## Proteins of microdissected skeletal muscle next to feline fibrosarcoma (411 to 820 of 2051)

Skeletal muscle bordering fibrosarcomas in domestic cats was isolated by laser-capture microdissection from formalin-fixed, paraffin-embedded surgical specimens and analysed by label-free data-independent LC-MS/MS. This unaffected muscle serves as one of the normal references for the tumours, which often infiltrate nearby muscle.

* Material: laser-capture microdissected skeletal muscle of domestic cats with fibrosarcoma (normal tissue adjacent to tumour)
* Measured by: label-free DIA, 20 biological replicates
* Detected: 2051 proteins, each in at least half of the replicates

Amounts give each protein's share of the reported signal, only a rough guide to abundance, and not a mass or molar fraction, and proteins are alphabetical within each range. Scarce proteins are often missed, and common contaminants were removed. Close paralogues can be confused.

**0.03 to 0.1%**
* A0A337S0Y0 – Sulfurtransferase
* A0A337S8W9 – Ribosomal protein lateral stalk subunit P1
* A0A337S9R1 – Leucine carboxyl methyltransferase 1
* A0A5F5XNM3 – DJ-1/PfpI domain-containing protein
* A0A5F5XZV0 – Complement C3
* AACS – Acetoacetyl-CoA synthetase
* ACADS – Acyl-CoA dehydrogenase short chain
* ACSL1 – Long-chain-fatty-acid--CoA ligase
* ACTN1 – Actinin alpha 1
* ADSL – Adenylosuccinate lyase
* AHCY – Adenosylhomocysteinase
* ALDH1L1 – 10-formyltetrahydrofolate dehydrogenase
* ALDH4A1 – Multifunctional fusion protein
* ALDH6A1 – Aldehyde dehydrogenase 6 family member A1
* APOC1 – Apolipoprotein C-I
* APOC3 – Apolipoprotein C-III
* APRT – Adenine phosphoribosyltransferase
* ARF3 – ADP ribosylation factor 3
* ARIH1 – RBR-type E3 ubiquitin transferase
* ATOX1 – Antioxidant 1 copper chaperone
* ATP5F1C – ATP synthase subunit gamma
* ATP5MG – ATP synthase subunit
* ATP5PF – ATP synthase-coupling factor 6, mitochondrial
* BANF1 – BAF nuclear assembly factor 1
* BCAR1 – BCAR1 scaffold protein, Cas family member
* BCAT2 – Branched-chain-amino-acid aminotransferase
* BTAF1 – B-TFIID TATA-box binding protein associated factor 1
* BZW2 – Basic leucine zipper and W2 domains 2
* CA2 – Carbonic anhydrase
* CAMK2D – calcium/calmodulin-dependent protein kinase
* CAPN1 – Calpain 1
* CAPN3 – Calpain-3
* CAPNS1 – Calpain small subunit 1
* CBR3 – Carbonyl reductase (NADPH)
* CDH13 – Cadherin 13
* CHCHD3 – Coiled-coil-helix-coiled-coil-helix domain containing 3
* COL3A1 – Collagen type III alpha 1 chain
* COL4A2 – Collagen type IV alpha 2 chain
* COL5A3 – Collagen type V alpha 3 chain
* COPS7A – COP9 signalosome subunit 7A
* COPS8 – COP9 signalosome complex subunit 8
* COQ6 – Ubiquinone biosynthesis monooxygenase COQ6, mitochondrial
* CRKL – CRK like proto-oncogene, adaptor protein
* CSPG4 – Chondroitin sulfate proteoglycan 4
* CYB5R3 – NADH-cytochrome b5 reductase
* DBT – Dihydrolipoamide acetyltransferase component of pyruvate dehydrogenase complex
* DECR1 – 2,4-dienoyl-CoA reductase 1
* DNAJB4 – DnaJ heat shock protein family (Hsp40) member B4
* DTNA – Dystrobrevin alpha
* DYNLL1 – Dynein light chain
* ECH1 – Enoyl-CoA hydratase 1
* EEF1G – Elongation factor 1-gamma
* EEF2 – Eukaryotic translation elongation factor 2
* EIF1 – Eukaryotic translation initiation factor 1
* ELOB – Elongin B
* ENO1 – phosphopyruvate hydratase
* EPDR1 – Mammalian ependymin-related protein 1
* FABP5 – Fatty acid binding protein 5
* FKBP2 – peptidylprolyl isomerase
* FLOT1 – Flotillin
* FSD2 – Fibronectin type III and SPRY domain containing 2
* GAMT – Guanidinoacetate N-methyltransferase
* GGA2 – Golgi associated, gamma adaptin ear containing, ARF binding protein 2
* GMPR – GMP reductase
* GSN – Gelsolin
* HIBCH – 3-hydroxyisobutyryl-CoA hydrolase
* HSPA2 – Heat shock protein family A (Hsp70) member 2
* HSPB7 – Heat shock protein family B (small) member 7
* HSPE1 – 10 kDa heat shock protein, mitochondrial
* IAH1 – Isoamyl acetate-hydrolyzing esterase 1 homolog
* ICMT – Protein-S-isoprenylcysteine O-methyltransferase
* IDH3A – Isocitrate dehydrogenase
* IDI1 – isopentenyl-diphosphate Delta-isomerase
* IRF3 – Interferon regulatory factor 3
* ISOC1 – Isochorismatase domain containing 1
* JCHAIN – Joining chain of multimeric IgA and IgM
* JPH1 – Junctophilin
* KPNA3 – Importin subunit alpha
* LAMA2 – Laminin subunit alpha 2
* LGALS1 – Galectin
* LMCD1 – LIM and cysteine rich domains 1
* LOC101093299 – NAC-A/B domain-containing protein
* LOC101095032 – Cytochrome b-c1 complex subunit 6
* LOC101097564 – Malignant T-cell-amplified sequence
* LOC101098453 – GNAS complex locus
* LOC109503558 – Cytochrome c domain-containing protein
* LRRC41 – Leucine-rich repeat-containing protein 41
* LUM – Lumican
* M3W2K3 – Peptidase S1 domain-containing protein
* M3W8Q7 – glutamate dehydrogenase
* M3X3M9 – Glutaredoxin-1
* M3X705 – Elongation factor 1-alpha
* M3X837 – Ribosomal protein S5 C-terminal domain-containing protein
* MAPRE3 – Microtubule associated protein RP/EB family member 3
* MCU – Calcium uniporter protein
* MICOS13 – MICOS complex subunit MIC13
* MT-ND1 – NADH-ubiquinone oxidoreductase chain 1
* MYO1B – Myosin IB
* MYOC – Myocilin
* MYPN – Myopalladin
* NAPA – NSF attachment protein alpha
* NDUFA5 – NADH dehydrogenase [ubiquinone] 1 alpha subcomplex subunit 5
* NDUFA6 – NADH dehydrogenase [ubiquinone] 1 alpha subcomplex subunit 6
* NDUFA7 – NADH dehydrogenase [ubiquinone] 1 alpha subcomplex subunit 7
* NDUFS3 – NADH dehydrogenase [ubiquinone] iron-sulfur protein 3, mitochondrial
* NDUFV2 – NADH dehydrogenase [ubiquinone] flavoprotein 2, mitochondrial
* NEU2 – exo-alpha-sialidase
* NIT2 – Nitrilase family member 2
* NME2 – Nucleoside diphosphate kinase
* NNT – proton-translocating NAD(P)(+) transhydrogenase
* NOL3 – Nucleolar protein 3
* NOP9 – NOP9 nucleolar protein
* NSFL1C – NSFL1 cofactor
* NUDT16 – Nudix hydrolase 16
* OGDH – oxoglutarate dehydrogenase (succinyl-transferring)
* OLA1 – Obg-like ATPase 1
* OXCT1 – Succinyl-CoA:3-ketoacid-coenzyme A transferase
* PBXIP1 – PBX homeobox interacting protein 1
* PCBP2 – Poly(rC) binding protein 2
* PCYOX1 – Prenylcysteine oxidase 1
* PGRMC2 – Progesterone receptor membrane component 2
* PHB1 – Prohibitin
* PHYKPL – 5-phosphohydroxy-L-lysine phospho-lyase
* PIN1 – Peptidyl-prolyl cis-trans isomerase
* PLIN2 – Perilipin
* PLPBP – Pyridoxal phosphate homeostasis protein
* PMM2 – Phosphomannomutase
* PPP1CA – Serine/threonine-protein phosphatase
* PPP1CB – Serine/threonine-protein phosphatase
* PPP2R1A – Protein phosphatase 2 scaffold subunit Aalpha
* PRDX2 – Peroxiredoxin 2
* PRKAA1 – Acetyl-CoA carboxylase kinase
* PRKAR2A – Protein kinase cAMP-dependent type II regulatory subunit alpha
* PRPF6 – Pre-mRNA-processing factor 6
* PSMA1 – Proteasome subunit alpha type
* PSMA7 – Proteasome 20S subunit alpha 7
* PSMB7 – Proteasome subunit beta
* PSMC3 – Proteasome 26S subunit, ATPase 3
* PTBP2 – Polypyrimidine tract binding protein 2
* PTGR2 – Prostaglandin reductase 2
* PURB – Purine rich element binding protein B
* PYGB – Alpha-1,4 glucan phosphorylase
* QDPR – Quinoid dihydropteridine reductase
* RAC1 – Rac family small GTPase 1
* RAD23B – UV excision repair protein RAD23
* RBM42 – RNA-binding protein 42
* RHOA – Ras homolog family member A
* RPL15 – Ribosomal protein L15
* RPL23 – 60S ribosomal protein L23
* RPL7 – Ribosomal protein L7
* RPS13 – 40S ribosomal protein S13
* RPS15A – 40S ribosomal protein S15a
* RPS2 – 40S ribosomal protein S2
* RPS23 – 40S ribosomal protein S23
* RPS25 – 40S ribosomal protein S25
* RPS26 – 40S ribosomal protein S26
* RPS28 – 40S ribosomal protein S28
* RPS8 – 40S ribosomal protein S8
* RPS9 – 40S ribosomal protein S9
* SBDS – Ribosome maturation protein SBDS
* SCARF2 – Scavenger receptor class F member 2
* SDHA – Succinate dehydrogenase [ubiquinone] flavoprotein subunit, mitochondrial
* SDHB – Succinate dehydrogenase complex iron sulfur subunit B
* SERPINA1 – Serpin family A member 1
* SERPINB6 – Serpin family B member 6
* SLC25A11 – Solute carrier family 25 member 11
* SLC27A1 – Solute carrier family 27 member 1
* SLC4A1 – Anion exchange protein
* SMARCC1 – SWI/SNF related, matrix associated, actin dependent regulator of chromatin subfamily c member 1
* SMTNL1 – Smoothelin like 1
* SORBS1 – Sorbin and SH3 domain containing 1
* SPTB – Spectrin beta chain
* SSBP1 – Single-stranded DNA-binding protein, mitochondrial
* SSPN – Sarcospan
* SUCLA2 – Succinate--CoA ligase
* SUCLG1 – Succinate--CoA ligase
* SUPT6H – Transcription elongation factor spt6
* SYNE1 – Spectrin repeat containing nuclear envelope protein 1
* SYPL1 – MARVEL domain-containing protein
* TCEB1 – Elongin-C
* TEX10 – Testis expressed 10
* TIMM13 – Mitochondrial import inner membrane translocase subunit
* TMOD1 – Tropomodulin 1
* TMX2 – Thioredoxin-related transmembrane protein 2
* TNPO2 – Transportin 2
* TRDN – Triadin
* TRIM54 – Tripartite motif-containing protein 54
* TTR – Transthyretin
* TUBA1C – Tubulin alpha chain
* TUBA5 – Tubulin alpha chain
* TUBB2A – Tubulin beta chain
* UBE2V2 – Ubiquitin conjugating enzyme E2 V2
* UGP2 – UTP--glucose-1-phosphate uridylyltransferase
* UNC45B – Protein unc-45 homolog B
* USP14 – Ubiquitin carboxyl-terminal hydrolase
* VAPA – VAMP associated protein A
* VCL – Vinculin
* VCP – Transitional endoplasmic reticulum ATPase
* WDR1 – WD repeat domain 1
* YWHAG – Tyrosine 3-monooxygenase/tryptophan 5-monooxygenase activation protein gamma

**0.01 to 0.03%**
* A0A2I2U5M6 – Ig-like domain-containing protein
* A0A337S7W6 – Ig-like domain-containing protein
* A0A337SB16 – Tubulin alpha chain
* A0A5F5XMM1 – S-phase kinase-associated protein 1
* A0A5F5XP19 – Ig-like domain-containing protein
* AARSD1 – Alanyl-tRNA synthetase domain containing 1
* ABR – Active breakpoint cluster region-related protein
* ACLY – ATP-citrate synthase
* ACSL3 – Acyl-CoA synthetase long chain family member 3
* ADD1 – Adducin 1
* ADH5 – S-(hydroxymethyl)glutathione dehydrogenase
* ADPRS – ADP-ribosylserine hydrolase
* ALDH3A2 – Aldehyde dehydrogenase
* ANK3 – Ankyrin 3
* ANKFY1 – Ankyrin repeat and FYVE domain containing 1
* ANKHD1 – Ankyrin repeat and KH domain containing 1
* ANKRD2 – Ankyrin repeat domain 2
* ARHGAP30 – Rho GTPase activating protein 30
* ARL8B – ADP ribosylation factor like GTPase 8B
* ARMT1 – Sugar phosphate phosphatase
* ARPP19 – cAMP regulated phosphoprotein 19
* ASPH – Aspartate beta-hydroxylase
* ASPN – Asporin
* ATL2 – Atlastin GTPase 2
* BCAT1 – Branched-chain-amino-acid aminotransferase
* BCL2L13 – BCL2 like 13
* BHMT – Betaine--homocysteine S-methyltransferase
* C1QBP – Complement component 1 Q subcomponent-binding protein, mitochondrial
* C6 – Complement component C6
* CALU – Calumenin
* CAMK2B – calcium/calmodulin-dependent protein kinase
* CAMK2G – calcium/calmodulin-dependent protein kinase
* CARNMT1 – Carnosine N-methyltransferase
* CAST – Calpastatin
* CAT – Catalase
* CCDC124 – Coiled-coil domain containing 124
* CCT6A – Chaperonin containing TCP1 subunit 6A
* CD109 – CD109 molecule
* CFL1 – Cofilin 1
* CHD4 – DNA helicase
* CILP – Cartilage intermediate layer protein
* CISD1 – CDGSH iron-sulfur domain-containing protein 2
* CLSTN1 – Calsyntenin 1
* COL1A1 – Collagen type I alpha 1 chain
* COPS2 – COP9 signalosome subunit 2
* COPS4 – COP9 signalosome complex subunit 4
* COQ9 – Ubiquinone biosynthesis protein
* CPT1B – carnitine O-palmitoyltransferase
* CRYZ – Crystallin zeta
* CSTB – Cystatin domain-containing protein
* CSTF2 – Cleavage stimulation factor subunit 2
* CTSD – Cathepsin D
* CUL5 – Cullin-5
* CZIB – CXXC motif containing zinc binding protein
* D2HGDH – D-2-hydroxyglutarate dehydrogenase
* DARS1 – Aspartate--tRNA ligase, cytoplasmic
* DDX19B – RNA helicase
* DDX46 – RNA helicase
* DENR – Density-regulated protein
* DHODH – Dihydroorotate dehydrogenase (quinone), mitochondrial
* DIAPH1 – Diaphanous related formin 1
* DMRTC2 – 40S ribosomal protein S19
* DNAJA2 – DnaJ heat shock protein family (Hsp40) member A2
* DNAJB2 – DnaJ heat shock protein family (Hsp40) member B2
* DNASE1L1 – Deoxyribonuclease-1
* DNPEP – Aspartyl aminopeptidase
* ECI2 – Enoyl-CoA delta isomerase 2
* EEF1A1 – Elongation factor 1-alpha 1
* EEF1D – Eukaryotic translation elongation factor 1 delta
* EIF3B – Eukaryotic translation initiation factor 3 subunit B
* EIF4A1 – ATP-dependent RNA helicase
* EIF4H – Eukaryotic translation initiation factor 4H
* EMC2 – ER membrane protein complex subunit 2
* EML2 – EMAP like 2
* ENDOG – Endonuclease
* EPB41L2 – Erythrocyte membrane protein band 4.1 like 2
* FABP4 – Fatty acid binding protein 4
* FAHD2A – Fumarylacetoacetate hydrolase domain containing 2A
* FIS1 – Mitochondrial fission 1 protein
* FTH1 – Ferritin
* FUS – FUS RNA binding protein
* FXR1 – RNA-binding protein FXR1
* GLOD4 – Glyoxalase domain containing 4
* GPD2 – Glycerol-3-phosphate dehydrogenase
* GPS1 – G protein pathway suppressor 1
* GPT – alanine transaminase
* GPX3 – Glutathione peroxidase
* GSTO1 – Glutathione S-transferase omega
* GSTZ1 – maleylacetoacetate isomerase
* HDLBP – High density lipoprotein binding protein
* HNRNPUL1 – Heteroous nuclear ribonucleoprotein U like 1
* HP – Haptoglobin
* HSP90AB1 – Histidine kinase/HSP90-like ATPase domain-containing protein
* HSPD1 – 60 kDa heat shock protein, mitochondrial
* IARS2 – isoleucine--tRNA ligase
* IDH3B – Isocitrate dehydrogenase
* IDH3G – Isocitrate dehydrogenase
* IMMT – MICOS complex subunit MIC60
* ITGA7 – Integrin subunit alpha 7
* KIF12 – Kinesin-like protein
* LAMB1 – Laminin subunit beta 1
* LEMD2 – LEM domain nuclear envelope protein 2
* LHPP – Phospholysine phosphohistidine inorganic pyrophosphate phosphatase
* LMNA – Lamin A/C
* LMO7 – LIM domain 7
* LPCAT3 – Lysophosphatidylcholine acyltransferase 3
* LRRC2 – Leucine rich repeat containing 2
* M3WE21 – 60S ribosomal protein L38
* MAP4 – Microtubule-associated protein
* MAP6 – Microtubule associated protein 6
* MAP7D1 – MAP7 domain containing 1
* MBLAC1 – Metallo-beta-lactamase domain-containing protein 1
* MCM3 – DNA replication licensing factor MCM3
* MDC1 – Mediator of DNA damage checkpoint protein 1
* MICAL3 – F-actin monooxygenase
* MLIP – Muscular LMNA interacting protein
* MTCH2 – Mitochondrial carrier 2
* MTHFD1 – C-1-tetrahydrofolate synthase, cytoplasmic
* MYL12A – Myosin light chain 12A
* MYO6 – Unconventional myosin-VI
* NAXD – ATP-dependent (S)-NAD(P)H-hydrate dehydratase
* NDUFS6 – NADH dehydrogenase [ubiquinone] iron-sulfur protein 6, mitochondrial
* NMT1 – Glycylpeptide N-tetradecanoyltransferase
* NRAP – Nebulin related anchoring protein
* NT5C3A – 5'-nucleotidase
* NTPCR – Nucleoside-triphosphatase, cancer-related
* PDCD5 – Programmed cell death 5
* PDHX – Dihydrolipoamide acetyltransferase component of pyruvate dehydrogenase complex
* PDLIM1 – PDZ and LIM domain 1
* PFDN2 – Prefoldin subunit 2
* PFDN6 – Prefoldin subunit 6
* PFN2 – Profilin
* PGAM4 – Phosphoglycerate mutase
* PGM5 – Phosphoglucomutase 5
* PHB2 – Prohibitin
* PLAA – Phospholipase A2 activating protein
* PML – PML nuclear body scaffold
* PPIL3 – Peptidyl-prolyl cis-trans isomerase
* PPP1R2 – Protein phosphatase 1 regulatory inhibitor subunit 2
* PPP1R3A – Protein phosphatase 1 regulatory subunit 3A
* PPP3R1 – CB1 cannabinoid receptor-interacting protein 1
* PREP – Prolyl endopeptidase
* PRKAB2 – Protein kinase AMP-activated non-catalytic subunit beta 2
* PRKACA – cAMP-dependent protein kinase
* PRKAR1A – Protein kinase cAMP-dependent type I regulatory subunit alpha
* PROB1 – Proline rich basic protein 1
* PRR33 – Proline rich 33
* PSMA4 – Proteasome subunit alpha type
* PSMA5 – Proteasome subunit alpha type
* PSMC2 – Proteasome 26S subunit, ATPase 2
* PSMC6 – Proteasome 26S subunit, ATPase 6
* PTER – Phosphotriesterase-related protein
* PTK2 – non-specific protein-tyrosine kinase
* PYGL – Alpha-1,4 glucan phosphorylase
* RAB11B – RAB11B, member RAS onco family
* RAB2A – RAB2A, member RAS onco family
* RABGAP1 – RAB GTPase activating protein 1
* RCSD1 – RCSD domain containing 1
* RDX – Radixin
* REEP5 – Receptor expression-enhancing protein
* RNF213 – Ring finger protein 213
* RPL14 – 60S ribosomal protein L14
* RPL23A – Ribosomal protein L23a
* RPL3 – Ribosomal protein L3
* RPL35A – 60S ribosomal protein L35a
* RPL3L – Ribosomal protein L3 like
* RPL6 – 60S ribosomal protein L6
* RPLP0 – 60S acidic ribosomal protein P0
* RPS27 – 40S ribosomal protein S27
* RPS4X – Small ribosomal subunit protein eS4
* RPS5 – Ribosomal protein S5
* RRBP1 – Ribosome binding protein 1
* RTCB – RNA-splicing ligase RtcB homolog
* RYR2 – Ryanodine receptor 2
* SAMM50 – Patatin like phospholipase domain containing 3
* SAR1A – Secretion associated Ras related GTPase 1A
* SCRN3 – Secernin 3
* SEPHS1 – selenide, water dikinase
* SERPINC1 – Antithrombin-III
* SETD7 – [histone H3]-lysine(4) N-methyltransferase
* SMC2 – Structural maintenance of chromosomes 2
* SMS – Spermine synthase
* SMTNL2 – Smoothelin like 2
* SNTB1 – Syntrophin beta 1
* SOD3 – Superoxide dismutase
* SSR3 – Translocon-associated protein subunit gamma
* ST13 – ST13 Hsp70 interacting protein
* STIM1 – Stromal interaction molecule 1
* SUMO2 – Ubiquitin-like domain-containing protein
* SUN1 – Sad1 and UNC84 domain containing 1
* SVIL – Supervillin
* SYNC – Syncoilin, intermediate filament protein
* TBC1D17 – TBC1 domain family member 17
* TFAM – Transcription factor A, mitochondrial
* TINAGL1 – Tubulointerstitial nephritis antigen like 1
* TMED5 – Transmembrane p24 trafficking protein 5
* TNPO3 – Transportin 3
* TPD52L2 – TPD52 like 2
* TPPP3 – Tubulin polymerization promoting protein family member 3
* TPT1 – Tumor protein, translationally-controlled 1
* TUFM – Elongation factor Tu
* TXNDC17 – Thioredoxin domain-containing protein 17
* UBA1 – E1 ubiquitin-activating enzyme
* UBE2L3 – UBC core domain-containing protein
* UBE3A – Ubiquitin-protein ligase E3A
* UCHL3 – Ubiquitin carboxyl-terminal hydrolase
* UFD1 – Ubiquitin recognition factor in ER associated degradation 1
* UFM1 – Ubiquitin-fold modifier 1
* VAMP3 – Vesicle associated membrane protein 3
* VPS37C – VPS37C subunit of ESCRT-I